**Kif16b Kinesin family member 16B, Rattus norvegicus**

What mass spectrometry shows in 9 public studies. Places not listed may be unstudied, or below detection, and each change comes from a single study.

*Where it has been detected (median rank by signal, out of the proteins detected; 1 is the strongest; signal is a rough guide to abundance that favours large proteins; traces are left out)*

NR8383 cells  rank 2600 of 6000 (1 study)
heart primordium  rank 4000 of 7200 (1 study)
cultured neuronal cells  rank 3800 of 6300 (1 study)
primitive heart tube  rank 4300 of 7100 (1 study)
heart  rank 4100 of 6700 (1 study)
INS-1E cells  rank 5400 of 10000 (1 study)
kidney  rank 4800 of 7600 (2 studies, 4600 to 5000)

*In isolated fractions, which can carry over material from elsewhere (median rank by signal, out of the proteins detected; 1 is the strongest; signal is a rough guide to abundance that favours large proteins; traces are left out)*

INS-1E cells, nucleus  rank 2800 of 9300 (1 study)

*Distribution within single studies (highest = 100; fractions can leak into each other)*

fractions of INS-1E cells: nucleus 100, cytoplasm 42, membranes 37, whole 31

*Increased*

7-day myotubes vs undifferentiated myoblasts, in membrane-enriched fraction of rat L6 myoblast cell line differentiated into myotubes: 2x (n=3)

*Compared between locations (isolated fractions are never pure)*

nucleus vs total lysate, in Rattus norvegicus INS-1E cells: 3x higher (n=3)

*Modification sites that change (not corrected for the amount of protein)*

S554 phosphorylation (A0A0G2K6V6): thapsigargin vs untreated, in differentiated rat L6 myotubes: 2.6x lower (n=4)